**Pseudomonas aeruginosa PA14_22460 – Putative hydrolase, alpha/beta fold family**

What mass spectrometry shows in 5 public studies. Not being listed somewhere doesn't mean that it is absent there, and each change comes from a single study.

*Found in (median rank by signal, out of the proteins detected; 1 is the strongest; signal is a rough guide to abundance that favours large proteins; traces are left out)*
  cultured cells; no. 1400 of 2700 (4 studies, 790 to 2100)

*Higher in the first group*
  6 h vs 1 h of growth — Pseudomonas aeruginosa PA14 liquid cultures — 1.8x (n=4)
  10 h vs 1 h of growth — Pseudomonas aeruginosa PA14 liquid cultures — 1.6x (n=4)